== FAR1 Fatty acyl-CoA reductase, Sus scrofa ==

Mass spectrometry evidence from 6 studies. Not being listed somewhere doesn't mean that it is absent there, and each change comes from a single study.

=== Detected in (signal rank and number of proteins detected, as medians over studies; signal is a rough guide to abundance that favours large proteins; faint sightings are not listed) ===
  anterior pituitary cells	no. 980 of 6400 (1 study)
  proximal colon	no. 1400 of 3500 (1 study)
  cecum	no. 1500 of 3500 (1 study)
  pituitary gland	no. 2600 of 6400 (1 study)
  left atrium	no. 3500 of 5200 (1 study)
  pancreas	no. 4100 of 6000 (1 study)
  pancreatic ductal organoids	no. 4900 of 8300 (1 study)